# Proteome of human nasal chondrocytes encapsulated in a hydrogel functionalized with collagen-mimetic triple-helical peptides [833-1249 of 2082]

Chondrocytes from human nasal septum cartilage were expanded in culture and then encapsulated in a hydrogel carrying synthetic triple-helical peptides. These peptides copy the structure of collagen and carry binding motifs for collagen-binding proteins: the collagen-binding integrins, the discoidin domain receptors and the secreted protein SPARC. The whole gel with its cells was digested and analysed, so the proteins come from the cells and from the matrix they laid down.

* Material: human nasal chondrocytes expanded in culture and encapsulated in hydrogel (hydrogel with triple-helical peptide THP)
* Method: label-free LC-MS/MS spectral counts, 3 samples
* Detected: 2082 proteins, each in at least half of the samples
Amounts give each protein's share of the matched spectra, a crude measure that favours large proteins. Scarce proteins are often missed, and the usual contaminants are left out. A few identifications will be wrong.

* sp[29] | 0.032%
* P3H4 Endoplasmic reticulum protein SC65 | 0.032%
* PTPN11 Tyrosine-protein phosphatase non-receptor type 11 | 0.031%
* YWHAB 14-3-3 protein beta/alpha | 0.031%
* CAST Calpastatin | 0.031%
* COMT Catechol O-methyltransferase | 0.031%
* EIF3E Eukaryotic translation initiation factor 3 subunit E | 0.031%
* MYL12B Myosin regulatory light chain 12B | 0.031%
* ELOC Elongin-C | 0.031%
* XPNPEP1 Xaa-Pro aminopeptidase 1 | 0.031%
* SRRT Serrate RNA effector molecule homolog | 0.031%
* NAGA Alpha-N-acetylgalactosaminidase | 0.031%
* ACP1 Low molecular weight phosphotyrosine protein phosphatase | 0.031%
* RCN1 Reticulocalbin-1 | 0.031%
* VAPA Vesicle-associated membrane protein-associated protein A | 0.031%
* PSMC4 26S proteasome regulatory subunit 6B | 0.031%
* DBN1 Drebrin | 0.031%, detected in 2 of 3
* SCFD1 Sec1 family domain-containing protein 1 | 0.031%
* SNX1 Sorting nexin-1 | 0.031%
* PACSIN2 Protein kinase C and casein kinase substrate in neurons protein 2 | 0.031%
* ACOT7 Cytosolic acyl coenzyme A thioester hydrolase | 0.031%
* EHD2 EH domain-containing protein 2 | 0.031%
* DST Dystonin | 0.031%, detected in 2 of 3
* NACA Nascent polypeptide-associated complex subunit alpha, muscle-specific form | 0.031%
* MVD Diphosphomevalonate decarboxylase | 0.031%
* PGLS 6-phosphogluconolactonase | 0.031%
* NHERF1 Na(+)/H(+) exchange regulatory cofactor NHE-RF1 | 0.031%
* PCNP PEST proteolytic signal-containing nuclear protein | 0.03%
* PLA2G4A Cytosolic phospholipase A2 | 0.03%, detected in 2 of 3
* DNM1L Dynamin-1-like protein | 0.03%, detected in 2 of 3
* SSC5D Soluble scavenger receptor cysteine-rich domain-containing protein SSC5D | 0.03%, detected in 2 of 3
* SAE1 SUMO-activating enzyme subunit 1 | 0.03%
* GLB1 Beta-galactosidase | 0.03%
* S100A4 Protein S100-A4 | 0.03%
* SSR4 Translocon-associated protein subunit delta | 0.03%
* RPL22 Large ribosomal subunit protein eL22 | 0.03%
* ACAT1 Acetyl-CoA acetyltransferase, mitochondrial | 0.03%
* APLP2 Amyloid beta precursor like protein 2 | 0.03%
* POGLUT3 Protein O-glucosyltransferase 3 | 0.03%
* DEK Protein DEK | 0.03%
* STT3A Dolichyl-diphosphooligosaccharide--protein glycosyltransferase subunit STT3A | 0.03%
* SF1 Splicing factor 1 | 0.03%
* GREM1 Gremlin-1 | 0.03%
* MAPK1 Mitogen-activated protein kinase 1 | 0.03%
* STOM Stomatin | 0.03%
* SDHA Succinate dehydrogenase [ubiquinone] flavoprotein subunit, mitochondrial | 0.03%
* DDOST Dolichyl-diphosphooligosaccharide--protein glycosyltransferase 48 kDa subunit | 0.03%
* RCC2 Protein RCC2 | 0.03%
* SUMF2 Inactive C-alpha-formylglycine-generating enzyme 2 | 0.03%
* PFKL ATP-dependent 6-phosphofructokinase, liver type | 0.03%
* RAP1GDS1 Rap1 GTPase-GDP dissociation stimulator 1 | 0.03%
* GFPT2 Glutamine--fructose-6-phosphate aminotransferase [isomerizing] 2 | 0.029%, detected in 2 of 3
* PPP1R12A Protein phosphatase 1 regulatory subunit 12A | 0.029%
* RPS21 Small ribosomal subunit protein eS21 | 0.029%
* PTN Pleiotrophin | 0.029%
* MYDGF Myeloid-derived growth factor | 0.029%
* SEC62 Translocation protein SEC62 | 0.029%
* DIAPH1 Protein diaphanous homolog 1 | 0.029%
* CALM3 Calmodulin-3 | 0.029%
* METAP2 Methionine aminopeptidase 2 | 0.029%
* ERC1 ELKS/Rab6-interacting/CAST family member 1 | 0.029%
* CARS1 Cysteine--tRNA ligase, cytoplasmic | 0.029%
* RBBP4 Histone-binding protein RBBP4 | 0.029%
* EFTUD2 116 kDa U5 small nuclear ribonucleoprotein component | 0.029%
* TGM2 Protein-glutamine gamma-glutamyltransferase 2 | 0.029%
* UFL1 E3 UFM1-protein ligase 1 | 0.029%
* PABPC4 Polyadenylate-binding protein 4 | 0.029%
* DPP7 Dipeptidyl peptidase 2 | 0.029%
* PPP1R18 Phostensin | 0.029%
* RAB10 Ras-related protein Rab-10 | 0.029%
* RAB5C Ras-related protein Rab-5C | 0.029%
* PRMT1 Protein arginine N-methyltransferase 1 | 0.029%
* RAB11B Ras-related protein Rab-11B | 0.029%
* DPP3 Dipeptidyl peptidase 3 | 0.029%
* COL15A1 Collagen alpha-1(XV) chain | 0.029%
* BCLAF1 Bcl-2-associated transcription factor 1 | 0.029%
* PSIP1 PC4 and SFRS1-interacting protein | 0.029%
* TNPO1 Transportin-1 | 0.029%, detected in 2 of 3
* HNRNPF Heterogeneous nuclear ribonucleoprotein F | 0.029%
* PPP3CA Protein phosphatase 3 catalytic subunit alpha | 0.029%
* PSMB7 Proteasome subunit beta type-7 | 0.029%
* UCHL3 Ubiquitin carboxyl-terminal hydrolase isozyme L3 | 0.029%
* ARHGAP1 Rho GTPase-activating protein 1 | 0.029%
* sp[8] | 0.029%, detected in 2 of 3
* SNRNP200 U5 small nuclear ribonucleoprotein 200 kDa helicase | 0.028%, detected in 2 of 3
* ATP6V1B2 V-type proton ATPase subunit B, brain isoform | 0.028%, detected in 2 of 3
* PSMB4 Proteasome subunit beta type-4 | 0.028%
* LONP1 Lon protease homolog, mitochondrial | 0.028%
* OSBP Oxysterol-binding protein 1 | 0.028%
* PRDX4 Peroxiredoxin-4 | 0.028%
* CAP2 Adenylyl cyclase-associated protein 2 | 0.028%
* UBA2 SUMO-activating enzyme subunit 2 | 0.028%
* PHLDB1 Pleckstrin homology-like domain family B member 1 | 0.028%, detected in 2 of 3
* GOLGA2 Golgin subfamily A member 2 | 0.028%
* ETF1 Eukaryotic peptide chain release factor subunit 1 | 0.028%
* OXCT1 Succinyl-CoA:3-ketoacid coenzyme A transferase 1, mitochondrial | 0.028%
* GLO1 Lactoylglutathione lyase | 0.028%
* RPL9 Large ribosomal subunit protein uL6 | 0.028%
* RCN2 Reticulocalbin-2 | 0.028%
* SRP54 Signal recognition particle subunit SRP54 | 0.028%
* DECR1 2,4-dienoyl-CoA reductase [(3E)-enoyl-CoA-producing], mitochondrial | 0.028%
* FABP3 Fatty acid-binding protein, heart | 0.028%
* PRKAR2A cAMP-dependent protein kinase type II-alpha regulatory subunit | 0.028%
* RPL27 Large ribosomal subunit protein eL27 | 0.028%
* S100B Protein S100-B | 0.028%
* NAA10 N-alpha-acetyltransferase 10 | 0.028%
* CKAP5 Cytoskeleton-associated protein 5 | 0.028%, detected in 2 of 3
* PXDN Peroxidasin homolog | 0.028%, detected in 2 of 3
* LSS Lanosterol synthase | 0.028%, detected in 2 of 3
* HPRT1 Hypoxanthine-guanine phosphoribosyltransferase | 0.028%
* TMED9 Transmembrane emp24 domain-containing protein 9 | 0.028%
* ALDH6A1 Methylmalonate-semialdehyde/malonate-semialdehyde dehydrogenase [acylating], mitochondrial | 0.028%
* SEC23IP SEC23-interacting protein | 0.028%, detected in 2 of 3
* STOML2 Stomatin-like protein 2, mitochondrial | 0.028%
* RPL28 Large ribosomal subunit protein eL28 | 0.028%
* RPL14 Large ribosomal subunit protein eL14 | 0.028%
* PSME2 Proteasome activator complex subunit 2 | 0.028%
* SFRP1 Secreted frizzled-related protein 1 | 0.028%
* PALLD Palladin | 0.028%
* PSMB1 Proteasome subunit beta type-1 | 0.028%
* PTGES3 Prostaglandin E synthase 3 | 0.028%
* TOP1 DNA topoisomerase 1 | 0.028%
* CNP 2',3'-cyclic-nucleotide 3'-phosphodiesterase | 0.027%
* PCNA Proliferating cell nuclear antigen | 0.027%, detected in 2 of 3
* MYO18A Unconventional myosin-XVIIIa | 0.027%, detected in 2 of 3
* NAGK N-acetyl-D-glucosamine kinase | 0.027%
* DKC1 H/ACA ribonucleoprotein complex subunit DKC1 | 0.027%
* PFDN5 Prefoldin subunit 5 | 0.027%
* AIMP1 Aminoacyl tRNA synthase complex-interacting multifunctional protein 1 | 0.027%
* RPL36A Large ribosomal subunit protein eL42 | 0.027%
* UBE2V1 Ubiquitin-conjugating enzyme E2 variant 1 | 0.027%
* ITGA3 Integrin alpha-3 | 0.027%
* EIF5 Eukaryotic translation initiation factor 5 | 0.027%
* SAFB Scaffold attachment factor B1 | 0.027%, detected in 2 of 3
* TPM2 Tropomyosin beta chain | 0.027%, detected in 2 of 3
* IGF2BP2 Insulin-like growth factor 2 mRNA-binding protein 2 | 0.027%
* TRIM47 E3 ubiquitin-protein ligase TRIM47 | 0.027%
* PTMA Prothymosin alpha | 0.027%
* PRDX3 Thioredoxin-dependent peroxide reductase, mitochondrial | 0.027%
* MGP Matrix Gla protein | 0.027%
* RPS26 Small ribosomal subunit protein eS26 | 0.027%
* TWF1 Twinfilin-1 | 0.027%
* TMX3 Protein disulfide-isomerase TMX3 | 0.027%
* H1-10 Histone H1.10 | 0.027%
* SUSD5 Sushi domain-containing protein 5 | 0.027%
* HEBP2 Heme-binding protein 2 | 0.027%
* GNS N-acetylglucosamine-6-sulfatase | 0.027%
* SUCLG1 Succinate--CoA ligase [ADP/GDP-forming] subunit alpha, mitochondrial | 0.027%
* ATP5PD ATP synthase peripheral stalk subunit d, mitochondrial | 0.027%
* NRDC Nardilysin | 0.027%
* EPS8L2 Epidermal growth factor receptor kinase substrate 8-like protein 2 | 0.027%
* RCC1 Regulator of chromosome condensation | 0.027%
* MMP13 Collagenase 3 | 0.027%
* PSMD12 26S proteasome non-ATPase regulatory subunit 12 | 0.026%
* HNRNPUL1 Heterogeneous nuclear ribonucleoprotein U-like protein 1 | 0.026%
* SRSF3 Serine/arginine-rich splicing factor 3 | 0.026%
* SCP2 Sterol carrier protein 2 | 0.026%
* SGTA Small glutamine-rich tetratricopeptide repeat-containing protein alpha | 0.026%
* SNX3 Sorting nexin-3 | 0.026%
* SRP9 Signal recognition particle 9 kDa protein | 0.026%
* RPS28 Small ribosomal subunit protein eS28 | 0.026%
* SNRNP70 U1 small nuclear ribonucleoprotein 70 kDa | 0.026%
* AP2M1 AP-2 complex subunit mu | 0.026%
* SEC61A1 Protein transport protein Sec61 subunit alpha isoform 1 | 0.026%
* CBX5 Chromobox protein homolog 5 | 0.026%
* SORBS2 Sorbin and SH3 domain-containing protein 2 | 0.026%
* FBXO2 F-box only protein 2 | 0.026%
* ARL3 ADP-ribosylation factor-like protein 3 | 0.026%
* CORO1B Coronin-1B | 0.026%
* EIF3H Eukaryotic translation initiation factor 3 subunit H | 0.026%
* DNAJC3 DnaJ homolog subfamily C member 3 | 0.026%, detected in 2 of 3
* ACTBL2 Beta-actin-like protein 2 | 0.026%
* TRIM25 E3 ubiquitin/ISG15 ligase TRIM25 | 0.025%
* ALDH1L2 Mitochondrial 10-formyltetrahydrofolate dehydrogenase | 0.025%
* TMX1 Thioredoxin-related transmembrane protein 1 | 0.025%
* LETM1 Mitochondrial proton/calcium exchanger protein | 0.025%
* CBX3 Chromobox protein homolog 3 | 0.025%
* NMT1 Glycylpeptide N-tetradecanoyltransferase 1 | 0.025%
* UBR4 E3 ubiquitin-protein ligase UBR4 | 0.025%, detected in 2 of 3
* CAMK2D Calcium/calmodulin-dependent protein kinase type II subunit delta | 0.025%
* CFH Complement factor H | 0.025%, detected in 2 of 3
* NUTF2 Nuclear transport factor 2 | 0.025%
* BPNT1 3'(2'),5'-bisphosphate nucleotidase 1 | 0.025%
* SEC61B Protein transport protein Sec61 subunit beta | 0.025%
* PPME1 Protein phosphatase methylesterase 1 | 0.025%
* CHST3 Carbohydrate sulfotransferase 3 | 0.025%
* HTATSF1 17S U2 SnRNP complex component HTATSF1 | 0.025%
* NAPA Alpha-soluble NSF attachment protein | 0.025%
* ARFGAP3 ADP-ribosylation factor GTPase-activating protein 3 | 0.025%
* SARNP SAP domain-containing ribonucleoprotein | 0.025%
* EHD4 EH domain-containing protein 4 | 0.025%, detected in 2 of 3
* G3BP2 Ras GTPase-activating protein-binding protein 2 | 0.025%
* GPS1 COP9 signalosome complex subunit 1 | 0.025%
* CYFIP1 Cytoplasmic FMR1-interacting protein 1 | 0.025%
* ECPAS Proteasome adapter and scaffold protein ECM29 | 0.025%
* ASMTL Probable bifunctional dTTP/UTP pyrophosphatase/methyltransferase protein | 0.025%
* RPL37A Large ribosomal subunit protein eL43 | 0.025%
* CTNNB1 Catenin beta-1 | 0.025%
* RPS23 Small ribosomal subunit protein uS12 | 0.025%
* OTUB1 Ubiquitin thioesterase OTUB1 | 0.025%
* NDRG1 Protein NDRG1 | 0.024%
* MOGS Mannosyl-oligosaccharide glucosidase | 0.024%
* ABI3BP Target of Nesh-SH3 | 0.024%
* PFKM ATP-dependent 6-phosphofructokinase, muscle type | 0.024%, detected in 2 of 3
* PCOLCE2 Procollagen C-endopeptidase enhancer 2 | 0.024%
* HSPA2 Heat shock-related 70 kDa protein 2 | 0.024%
* TNS3 Tensin-3 | 0.024%
* PYCR2 Pyrroline-5-carboxylate reductase 2 | 0.024%
* NAMPT Nicotinamide phosphoribosyltransferase | 0.024%
* UQCRC2 Cytochrome b-c1 complex subunit 2, mitochondrial | 0.024%
* TRA2B Transformer-2 protein homolog beta | 0.024%
* H6PD GDH/6PGL endoplasmic bifunctional protein | 0.024%
* CDK5RAP3 CDK5 regulatory subunit-associated protein 3 | 0.024%
* VBP1 Prefoldin subunit 3 | 0.024%
* WDR44 WD repeat-containing protein 44 | 0.024%
* RPLP2 Large ribosomal subunit protein P2 | 0.024%
* COL9A1 Collagen alpha-1(IX) chain | 0.024%, detected in 2 of 3
* PLD3 5'-3' exonuclease PLD3 | 0.024%
* HADH Hydroxyacyl-coenzyme A dehydrogenase, mitochondrial | 0.024%, detected in 2 of 3
* MACROH2A1 Core histone macro-H2A.1 | 0.024%, detected in 2 of 3
* PDHA1 Pyruvate dehydrogenase E1 component subunit alpha, somatic form, mitochondrial | 0.024%, detected in 2 of 3
* ZC3HAV1 Zinc finger CCCH-type antiviral protein 1 | 0.024%
* CPQ Carboxypeptidase Q | 0.024%
* ACTR1A Alpha-centractin | 0.024%
* FUS RNA-binding protein FUS | 0.024%
* RAB1B Ras-related protein Rab-1B | 0.024%
* SBDS Ribosome maturation protein SBDS | 0.024%
* AMPD2 AMP deaminase 2 | 0.024%
* TPD52L2 Tumor protein D54 | 0.024%
* AKR7A2 Aflatoxin B1 aldehyde reductase member 2 | 0.024%
* ATAD3A ATPase family AAA domain-containing protein 3A | 0.024%, detected in 2 of 3
* NUP214 Nuclear pore complex protein Nup214 | 0.024%, detected in 2 of 3
* SKIC3 Superkiller complex protein 3 | 0.023%
* PNN Pinin | 0.023%, detected in 2 of 3
* PMM2 Phosphomannomutase 2 | 0.023%
* CNN2 Calponin-2 | 0.023%, detected in 2 of 3
* TRIP11 Thyroid receptor-interacting protein 11 | 0.023%, detected in 2 of 3
* EPB41L3 Band 4.1-like protein 3 | 0.023%, detected in 2 of 3
* RNPEP Aminopeptidase B | 0.023%
* TKFC Triokinase/FMN cyclase | 0.023%
* PPA2 Inorganic pyrophosphatase 2, mitochondrial | 0.023%
* CAPRIN1 Caprin-1 | 0.023%
* CRELD2 Protein disulfide isomerase CRELD2 | 0.023%
* STIM1 Stromal interaction molecule 1 | 0.023%, detected in 2 of 3
* LTBP2 Latent-transforming growth factor beta-binding protein 2 | 0.023%, detected in 2 of 3
* EIF3F Eukaryotic translation initiation factor 3 subunit F | 0.023%
* PML Protein PML | 0.023%
* ATP5MG ATP synthase F(0) complex subunit g, mitochondrial | 0.023%
* DYNC1LI1 Cytoplasmic dynein 1 light intermediate chain 1 | 0.023%
* BLVRB Flavin reductase (NADPH) | 0.023%
* SNX6 Sorting nexin-6 | 0.023%
* EMD Emerin | 0.023%
* DNAJA1 DnaJ homolog subfamily A member 1 | 0.023%
* SWAP70 Switch-associated protein 70 | 0.023%, detected in 2 of 3
* SRSF7 Serine/arginine-rich splicing factor 7 | 0.023%
* GET3 ATPase GET3 | 0.023%
* CTSL Procathepsin L | 0.023%
* SRP19 Signal recognition particle 19 kDa protein | 0.023%
* GOLPH3 Golgi phosphoprotein 3 | 0.023%
* GGCT Gamma-glutamylcyclotransferase | 0.023%
* THY1 Thy-1 membrane glycoprotein | 0.023%
* PPP1R7 Protein phosphatase 1 regulatory subunit 7 | 0.023%
* HAPLN3 Hyaluronan and proteoglycan link protein 3 | 0.023%
* UCHL1 Ubiquitin carboxyl-terminal hydrolase isozyme L1 | 0.023%
* ARHGDIB Rho GDP-dissociation inhibitor 2 | 0.023%, detected in 2 of 3
* RPL37 Large ribosomal subunit protein eL37 | 0.022%
* SDK2 Protein sidekick-2 | 0.022%
* NAE1 NEDD8-activating enzyme E1 regulatory subunit | 0.022%
* ARPC4 Actin-related protein 2/3 complex subunit 4 | 0.022%
* MIA3 Transport and Golgi organization protein 1 homolog | 0.022%, detected in 2 of 3
* DYNC1LI2 Cytoplasmic dynein 1 light intermediate chain 2 | 0.022%, detected in 2 of 3
* PDLIM4 PDZ and LIM domain protein 4 | 0.022%, detected in 2 of 3
* CLSTN1 Calsyntenin-1 | 0.022%
* TIMP2 Metalloproteinase inhibitor 2 | 0.022%
* ELAVL1 ELAV-like protein 1 | 0.022%
* PLAA Phospholipase A-2-activating protein | 0.022%
* DAZAP1 DAZ-associated protein 1 | 0.022%
* YKT6 Synaptobrevin homolog YKT6 | 0.022%
* NDUFS1 NADH-ubiquinone oxidoreductase 75 kDa subunit, mitochondrial | 0.022%
* RAC1 Ras-related C3 botulinum toxin substrate 1 | 0.022%
* FKBP1A Peptidyl-prolyl cis-trans isomerase FKBP1A | 0.022%
* APOD Apolipoprotein D | 0.022%
* RPS27 Small ribosomal subunit protein eS27 | 0.022%
* EIF6 Eukaryotic translation initiation factor 6 | 0.022%
* RPL19 Large ribosomal subunit protein eL19 | 0.022%
* SIPA1L1 Signal-induced proliferation-associated 1-like protein 1 | 0.022%, detected in 2 of 3
* SEC24A Protein transport protein Sec24A | 0.022%, detected in 2 of 3
* DDX21 Nucleolar RNA helicase 2 | 0.022%, detected in 2 of 3
* LMCD1 LIM and cysteine-rich domains protein 1 | 0.022%, detected in 2 of 3
* DNM1 Dynamin-1 | 0.022%, detected in 2 of 3
* ATL3 Atlastin-3 | 0.022%, detected in 2 of 3
* GMPR2 GMP reductase 2 | 0.021%
* RPL36 Large ribosomal subunit protein eL36 | 0.021%
* TOMM70 Mitochondrial import receptor subunit TOM70 | 0.021%, detected in 2 of 3
* ARPC5 Actin-related protein 2/3 complex subunit 5 | 0.021%
* OSBPL10 Oxysterol-binding protein-related protein 10 | 0.021%
* SOD2 Superoxide dismutase [Mn], mitochondrial | 0.021%
* NID1 Nidogen-1 | 0.021%
* SLC25A1 Tricarboxylate transport protein, mitochondrial | 0.021%
* GNAS Guanine nucleotide-binding protein G(s) subunit alpha isoforms XLas | 0.021%
* GPSM1 G-protein-signaling modulator 1 | 0.021%, detected in 2 of 3
* RPL38 Large ribosomal subunit protein eL38 | 0.021%
* DDAH2 Putative hydrolase DDAH2 | 0.021%
* FAH Fumarylacetoacetase | 0.021%
* EML2 Echinoderm microtubule-associated protein-like 2 | 0.021%
* TXNDC17 Thioredoxin domain-containing protein 17 | 0.021%
* HEXA Beta-hexosaminidase subunit alpha | 0.021%, detected in 2 of 3
* SPOCK1 Testican-1 | 0.021%, detected in 2 of 3
* TRPV4 Transient receptor potential cation channel subfamily V member 4 | 0.021%, detected in 2 of 3
* RO60 RNA-binding protein RO60 | 0.021%
* NOP58 Nucleolar protein 58 | 0.021%
* COPS3 COP9 signalosome complex subunit 3 | 0.021%
* SSR1 Translocon-associated protein subunit alpha | 0.021%
* CD99 CD99 antigen | 0.021%
* SNRPD2 Small nuclear ribonucleoprotein Sm D2 | 0.021%
* RRM1 Ribonucleoside-diphosphate reductase large subunit | 0.021%
* SLC7A5 Large neutral amino acids transporter small subunit 1 | 0.021%
* RPS10 Small ribosomal subunit protein eS10 | 0.021%
* SAR1A Small COPII coat GTPase SAR1A | 0.021%
* CTSA Lysosomal protective protein | 0.021%
* PCK2 Phosphoenolpyruvate carboxykinase [GTP], mitochondrial | 0.021%, detected in 2 of 3
* DNAJA2 DnaJ homolog subfamily A member 2 | 0.021%
* CTSZ Cathepsin Z | 0.021%
* LRPAP1 Alpha-2-macroglobulin receptor-associated protein | 0.02%
* CLTA Clathrin light chain A | 0.02%, detected in 2 of 3
* RAB18 Ras-related protein Rab-18 | 0.02%, detected in 2 of 3
* AP1M1 AP-1 complex subunit mu-1 | 0.02%, detected in 2 of 3
* RPL21 Large ribosomal subunit protein eL21 | 0.02%, detected in 2 of 3
* RSL1D1 Ribosomal L1 domain-containing protein 1 | 0.02%
* DLG1 Disks large homolog 1 | 0.02%
* S100P Protein S100-P | 0.02%
* SRSF4 Serine/arginine-rich splicing factor 4 | 0.02%
* CD276 CD276 antigen | 0.02%
* FKBP2 Peptidyl-prolyl cis-trans isomerase FKBP2 | 0.02%
* ERLIN2 Erlin-2 | 0.02%
* PSMB2 Proteasome subunit beta type-2 | 0.02%
* ILF2 Interleukin enhancer-binding factor 2 | 0.02%
* SRSF11 Serine/arginine-rich splicing factor 11 | 0.02%
* SRSF2 Serine/arginine-rich splicing factor 2 | 0.02%
* COPS4 COP9 signalosome complex subunit 4 | 0.02%
* ATP1B1 Sodium/potassium-transporting ATPase subunit beta-1 | 0.02%
* EIF3D Eukaryotic translation initiation factor 3 subunit D | 0.02%, detected in 2 of 3
* GALNT5 Polypeptide N-acetylgalactosaminyltransferase 5 | 0.02%, detected in 2 of 3
* WNK1 Serine/threonine-protein kinase WNK1 | 0.02%, detected in 2 of 3
* SLC12A4 Solute carrier family 12 member 4 | 0.02%, detected in 2 of 3
* TMED2 Transmembrane emp24 domain-containing protein 2 | 0.02%, detected in 2 of 3
* MMP14 Matrix metalloproteinase-14 | 0.02%
* EWSR1 RNA-binding protein EWS | 0.02%
* MAP7D1 MAP7 domain-containing protein 1 | 0.02%
* SRP14 Signal recognition particle 14 kDa protein | 0.02%
* ISLR Immunoglobulin superfamily containing leucine-rich repeat protein | 0.02%
* DCPS m7GpppX diphosphatase | 0.02%
* IDH3A Isocitrate dehydrogenase [NAD] subunit alpha, mitochondrial | 0.02%
* MPI Mannose-6-phosphate isomerase | 0.02%
* PTMS Parathymosin | 0.02%
* MAPRE1 Microtubule-associated protein RP/EB family member 1 | 0.02%
* TGFB1 Transforming growth factor beta-1 proprotein | 0.02%
* RBM14 RNA-binding protein 14 | 0.02%, detected in 2 of 3
* INHBA Inhibin beta A chain | 0.02%, detected in 2 of 3
* ECM1 Extracellular matrix protein 1 | 0.02%, detected in 2 of 3
* OXR1 Oxidation resistance protein 1 | 0.02%, detected in 2 of 3
* GNAQ Guanine nucleotide-binding protein G(q) subunit alpha | 0.019%
* NEO1 Neogenin | 0.019%
* DYNLL1 Dynein light chain 1, cytoplasmic | 0.019%
* NOP2 28S rRNA (cytosine(4447)-C(5))-methyltransferase | 0.019%, detected in 2 of 3
* ADAR Double-stranded RNA-specific adenosine deaminase | 0.019%, detected in 2 of 3
* FUBP3 Far upstream element-binding protein 3 | 0.019%, detected in 2 of 3
* SUB1 Activated RNA polymerase II transcriptional coactivator p15 | 0.019%
* PRMT5 Protein arginine N-methyltransferase 5 | 0.019%
* COL9A3 Collagen alpha-3(IX) chain | 0.019%
* ARSA Arylsulfatase A | 0.019%
* ACADM Medium-chain specific acyl-CoA dehydrogenase, mitochondrial | 0.019%
* NUDT5 ADP-sugar pyrophosphatase | 0.019%, detected in 2 of 3
* XPO1 Exportin-1 | 0.019%, detected in 2 of 3
* GBF1 Golgi-specific brefeldin A-resistance guanine nucleotide exchange factor 1 | 0.019%, detected in 2 of 3
* FARP1 FERM, ARHGEF and pleckstrin domain-containing protein 1 | 0.019%, detected in 2 of 3
* ZFR Zinc finger RNA-binding protein | 0.019%, detected in 2 of 3
* APRT Adenine phosphoribosyltransferase | 0.019%
* USP9X Ubiquitin carboxyl-terminal hydrolase 9X | 0.019%
* ATP2B1 Plasma membrane calcium-transporting ATPase 1 | 0.019%
* KPNA1 Importin subunit alpha-5 | 0.019%
* LAMP2 Lysosome-associated membrane glycoprotein 2 | 0.019%
* RAB13 Ras-related protein Rab-13 | 0.019%
* SLC39A7 Zinc transporter SLC39A7 | 0.019%
* RHOG Rho-related GTP-binding protein RhoG | 0.019%
* RDH11 Retinol dehydrogenase 11 | 0.019%
* GBA1 Lysosomal acid glucosylceramidase | 0.019%
* SNU13 NHP2-like protein 1 | 0.019%
* U2AF1 Splicing factor U2AF 35 kDa subunit | 0.019%
* GATD3 Glutamine amidotransferase-like class 1 domain-containing protein 3, mitochondrial | 0.019%
* C1R Complement C1r subcomponent | 0.019%, detected in 2 of 3
* SUCLA2 Succinate--CoA ligase [ADP-forming] subunit beta, mitochondrial | 0.019%, detected in 2 of 3
* EIF1AX Eukaryotic translation initiation factor 1A, X-chromosomal | 0.019%
* EML4 Echinoderm microtubule-associated protein-like 4 | 0.019%
* DBI Acyl-CoA-binding protein | 0.019%
* PSMD7 26S proteasome non-ATPase regulatory subunit 7 | 0.019%
* FKBP7 Peptidyl-prolyl cis-trans isomerase FKBP7 | 0.019%
* HNRNPH3 Heterogeneous nuclear ribonucleoprotein H3 | 0.019%, detected in 2 of 3
* CRYAB Alpha-crystallin B chain | 0.019%, detected in 2 of 3
* TWF2 Twinfilin-2 | 0.018%
* ARF3 ADP-ribosylation factor 3 | 0.018%
* SRSF9 Serine/arginine-rich splicing factor 9 | 0.018%
* EIF4E Eukaryotic translation initiation factor 4E | 0.018%
* PLXNB2 Plexin-B2 | 0.018%
* ATXN10 Ataxin-10 | 0.018%
* UBE2M NEDD8-conjugating enzyme Ubc12 | 0.018%
* ITGB3 Integrin beta-3 | 0.018%
* ASNS Asparagine synthetase [glutamine-hydrolyzing] | 0.018%
* VDAC3 Non-selective voltage-gated ion channel VDAC3 | 0.018%
* APMAP Adipocyte plasma membrane-associated protein | 0.018%
* sp[9] | 0.018%
* UBE2Z Ubiquitin-conjugating enzyme E2 Z | 0.018%
* SF3A2 Splicing factor 3A subunit 2 | 0.018%
* ATP5F1D ATP synthase F(1) complex subunit delta, mitochondrial | 0.018%
* GMFB Glia maturation factor beta | 0.018%
* HM13 Signal peptide peptidase | 0.018%
* S100A6 Protein S100-A6 | 0.018%